## Oryza sativa LOC_Os03g04260 (glutathione transferase)

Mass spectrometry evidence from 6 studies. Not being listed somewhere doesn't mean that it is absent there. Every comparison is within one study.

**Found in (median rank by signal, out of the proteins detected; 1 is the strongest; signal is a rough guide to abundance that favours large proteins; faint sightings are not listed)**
* leaf: no. 340 of 2900 (3 studies, 220 to 2800)
* shoot: no. 900 of 4300 (1 study)
* shoot (Oryza sativa with Rhizoctonia solani): no. 900 of 4300 (1 study)
* leaf (Oryza sativa with Schizotetranychus oryzae): no. 340 of 510 (1 study)
* cultured cells: no. 680 of 1900 (1 study)
* leaf (Oryza sativa with Magnaporthe oryzae): no. 820 of 2300 (1 study)
* anther: no. 1200 of 2000 (1 study)